Folh1, Glutamate carboxypeptidase 2, Rattus norvegicus

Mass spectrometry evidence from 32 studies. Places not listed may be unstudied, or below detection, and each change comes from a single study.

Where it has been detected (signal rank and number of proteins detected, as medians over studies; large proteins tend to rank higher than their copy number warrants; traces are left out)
nucleus accumbens [#320 of 5900 (2 studies, 190 to 450)]
urine [#390 of 1900 (1 study)]
kidney tubules [#810 of 5900 (1 study)]
frontal cortex [#810 of 5800 (2 studies, 580 to 1100)]
spinal cord [#840 of 5500 (4 studies, 650 to 1400)]
trigeminal ganglion [#840 of 4800 (1 study)]
hippocampus [#980 of 4600 (8 studies, middle half 930 to 1400)]
kidney [#960 of 4000 (6 studies, 560 to 1500)]
lateral septum [#970 of 3800 (1 study)]
medial amygdala [#1100 of 4500 (1 study)]
glomerulus [#1300 of 6200 (1 study)]
neocortex [#1100 of 3300 (1 study)]
brain [#1200 of 3100 (6 studies, 650 to 1700)]
spinal dorsal horn [#910 of 1700 (1 study)]
medial prefrontal cortex [#1600 of 4500 (1 study)]
cochlea [#1100 of 2000 (1 study)]
cerebellum molecular layer [#2200 of 5100 (1 study)]
cerebellar white matter [#2200 of 4900 (1 study)]
testis [#1900 of 2900 (3 studies, 1800 to 3300)]
lung [#2800 of 5100 (1 study)]
cerebral cortex [#2700 of 3900 (1 study)]

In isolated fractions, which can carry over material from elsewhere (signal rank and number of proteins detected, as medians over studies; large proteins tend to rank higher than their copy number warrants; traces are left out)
frontal cortex, synaptosomes [#350 of 6700 (1 study)]
hippocampus, synaptoneurosomes [#800 of 3800 (1 study)]

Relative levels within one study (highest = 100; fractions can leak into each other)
kidney 100, lung 35, testis 29

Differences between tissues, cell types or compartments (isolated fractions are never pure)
brain vs liver — Rattus norvegicus — quantified only in brain (n=3)
kidney vs lung — Rattus norvegicus — 3.7x higher (n=8, technical repeats)
kidney vs liver — Rattus norvegicus — quantified only in kidney (n=3)
tubules vs glomeruli, after ex vivo perifusion — Rattus norvegicus — 2.5x higher (n=3)
liver vs brain — Rattus norvegicus — quantified only in brain (n=8, technical repeats)
lung vs kidney — Rattus norvegicus — 2.9x lower (n=4)
testis vs kidney — Rattus norvegicus — 3.3x lower (n=4)